# Toxoplasma gondii TGGT1_255320 mRNA turnover 4 (MRT4) family protein [transcript=TGGT1_255320-t26_1]

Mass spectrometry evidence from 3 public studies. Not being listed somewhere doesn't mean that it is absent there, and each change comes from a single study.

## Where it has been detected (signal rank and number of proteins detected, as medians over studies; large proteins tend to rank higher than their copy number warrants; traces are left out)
• cultured cells; #1400 of 2600 (1 study)
• tachyzoites; #2000 of 4800 (2 studies, 1900 to 2100)

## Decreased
• Toxoplasma gondii GT1 tachyzoites purified from infected human foreskin fibroblast cultures | iron depletion (deferoxamine) vs control | 2.1× (n=3)